Na(+)/H(+) exchange regulatory cofactor NHE-RF (NHERF1), Equus caballus [F7C1X7]

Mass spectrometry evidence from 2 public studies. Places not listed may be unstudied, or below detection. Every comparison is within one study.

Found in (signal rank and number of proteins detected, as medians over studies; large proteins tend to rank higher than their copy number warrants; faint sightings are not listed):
- yolk sac fluid — no. 100 of 660 (1 study)
- uterine fluid — no. 160 of 360 (1 study)
- seminal plasma — no. 350 of 550 (1 study)